Title: Rattus norvegicus G1/S-specific cyclin-D2 (Ccnd2) [Q04827]

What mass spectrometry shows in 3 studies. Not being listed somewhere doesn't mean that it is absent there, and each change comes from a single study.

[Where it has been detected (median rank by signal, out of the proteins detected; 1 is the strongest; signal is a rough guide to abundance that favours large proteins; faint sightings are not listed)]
• INS-1E cells [#6500 of 10000 (1 study)]

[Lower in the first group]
• rat INS-1E insulinoma cells; thapsigargin 200 nM (4 h) vs untreated: 4.7-fold (n=2)
• rat INS-1E insulinoma cells; thapsigargin 200 nM (16 h) vs untreated: 8.6-fold (n=2)
• rat INS-1E insulinoma cells; thapsigargin 200 nM (24 h) vs untreated: 9.7-fold (n=2)
• lung tissue of rats; 3 h after oleic acid vs before treatment: 1.6-fold (n=3)
• lung tissue of rats; 6 h after oleic acid vs before treatment: 1.9-fold (n=3)

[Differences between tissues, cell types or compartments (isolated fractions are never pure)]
• Rattus norvegicus INS-1E cells; cytoplasm vs total lysate: 2.2-fold higher (n=3)